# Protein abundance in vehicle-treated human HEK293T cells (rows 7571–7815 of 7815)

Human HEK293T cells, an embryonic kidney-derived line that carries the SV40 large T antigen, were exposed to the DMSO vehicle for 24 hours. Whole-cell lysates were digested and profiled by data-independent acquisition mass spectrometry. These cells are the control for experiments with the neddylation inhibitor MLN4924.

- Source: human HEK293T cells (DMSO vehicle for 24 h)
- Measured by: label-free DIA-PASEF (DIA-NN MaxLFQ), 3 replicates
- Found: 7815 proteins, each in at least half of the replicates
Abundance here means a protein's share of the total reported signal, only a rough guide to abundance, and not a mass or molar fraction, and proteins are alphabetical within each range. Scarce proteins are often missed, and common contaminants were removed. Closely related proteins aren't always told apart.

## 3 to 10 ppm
- ABCA5
- AIFM2
- ANKRD39
- APBA2
- ARSK
- AUTS2
- BCL9
- BDP1
- BRMS1
- BRWD1
- C19orf47
- CAB39L
- CCNF
- CDC14B
- CEP152
- CGNL1
- CHSY3
- CLIP2
- CSNK1G2
- CYP2U1
- DHRS2
- DISC1
- DLX1
- EEIG2
- ETV3
- FBXO10
- FERRY3
- FMN2
- FOXD3
- FZD6
- GPBP1L1
- INPP5E
- ITGB3BP
- ITPKB
- KLHL24
- MBD6
- MED12L
- MTCL1
- MTSS2
- MYNN
- NAT9
- NCOA4
- NTAQ1
- OGDHL
- PALB2
- PEX11G
- PLCE1
- PPP1R9A
- PROS1
- PTPRZ1
- RAB11FIP4
- RASSF5
- REV3L
- RFXANK
- SALL3
- SLC2A13
- ST3GAL4
- SUCO
- SULF2
- TCHP
- TEC
- THAP9
- TIGD5
- TLNRD1
- TNFSF9
- TNRC6C
- TPGS2
- TRO
- UNC5C
- USP53
- ZDHHC12
- ZFPM2
- ZNF260
- ZNF302
- ZNF518A
- ZNF536
- ZNF564

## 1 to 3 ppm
- ACACB
- ACE2
- ACVR2B
- ADGRA3
- ANKRD12
- ARAP2
- AREL1
- ARG1
- ARHGAP27
- ASB7
- B3GALNT2
- B3GNT2
- B4GALT2
- BMAL1
- BMPR1A
- BMPR2
- BTBD7
- C12orf57
- C19orf12
- CA13
- CA5B
- CARD10
- CCDC120
- CCDC142
- CD109
- CDKN3
- CENPX
- CEP164
- CEP85L
- CPM
- CTBS
- CTSF
- CTSV
- DENND2C
- DGKD
- DIXDC1
- DPY30
- DTD2
- DUSP14
- E2F8
- EGLN2
- ELL2
- EMILIN3
- EML5
- ERC2
- FAM200A
- FASTK
- FBLIM1
- FBXL6
- FBXW7
- FGFR1OP2
- FNIP2
- FOXO4
- FRMD4B
- FZR1
- GINM1
- GNPTAB
- GPATCH2
- GPRC5B
- GPS2
- GPSM2
- GRB14
- HOXA11
- HYCC2
- HYPK
- IFFO1
- INO80D
- INTU
- IPMK
- KATNIP
- KCTD13
- KCTD21
- KDM6B
- KIAA1328
- KIAA1958
- KIF17
- KLHDC8B
- KLHL21
- KMT5A
- LCORL
- LINS1
- LRRC14B
- MARCKS
- MAST2
- METTL23
- MGAT4A
- MIB2
- MICU3
- MLXIPL
- MPND
- MROH1
- MXI1
- MYO10
- N4BP2L2
- NEBL
- NEU3
- NHSL2
- NRBF2
- NXPE3
- PANK1
- PHF1
- PHF13
- PHF19
- PIK3CD
- PMM1
- POLM
- PPP4R4
- PRICKLE1
- PRPF40B
- PXDC1
- QSOX1
- RAB11FIP3
- RAP1GAP2
- RGL2
- RIMKLB
- RNF181
- RNF187
- RNFT1
- RUNX1
- RUSC2
- SANBR
- SEMA3C
- SEMA4C
- SHROOM3
- SMAD9
- SPATA2
- STK17A
- SUPT20H
- SYBU
- TASP1
- TENT4A
- TET2
- TFDP2
- TMEM250
- TOMM5
- TRAF5
- TRIM38
- TRIM44
- TRIM62
- TTC9C
- TTLL5
- USP2
- USP45
- USPL1
- VDR
- ZBED6
- ZBTB18
- ZBTB47
- ZBTB7B
- ZC3H12C
- ZMYM5
- ZMYM6
- ZNF185
- ZNF286A
- ZNF296
- ZNF354B
- ZNF420
- ZNF555
- ZNF624
- ZNF669
- ZNF7
- ZSCAN20
- ZSCAN29
- ZUP1

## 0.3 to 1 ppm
- FEM1A
- LEPR
- ODF2L
- SP1